Amuc_1829 – Class II aldolase/adducin family protein in Akkermansia muciniphila

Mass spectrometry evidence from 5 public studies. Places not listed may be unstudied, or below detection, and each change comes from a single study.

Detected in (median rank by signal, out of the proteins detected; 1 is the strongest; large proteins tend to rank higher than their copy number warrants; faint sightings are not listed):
- cultured cells — #220 of 710 (3 studies, 95 to 440)
- feces (Mus musculus with Bacteroides caecimuris with Akkermansia muciniphila) — #2600 of 3900 (1 study)

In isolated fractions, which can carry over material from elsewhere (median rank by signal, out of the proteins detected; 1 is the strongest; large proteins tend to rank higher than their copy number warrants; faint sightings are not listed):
- cultured cells, EV-free supernatant — #240 of 1000 (1 study)

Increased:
- feces of gnotobiotic mice colonized with Bacteroides caecimuris; added Akkermansia muciniphila vs Bacteroides caecimuris alone, in control mice: quantified only in wild type, +Akkermansia (n=6)

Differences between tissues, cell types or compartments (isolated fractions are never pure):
- secreted fractions of Akkermansia muciniphila culture medium; extracellular vesicles vs EV-free supernatant: 730× lower (n=3)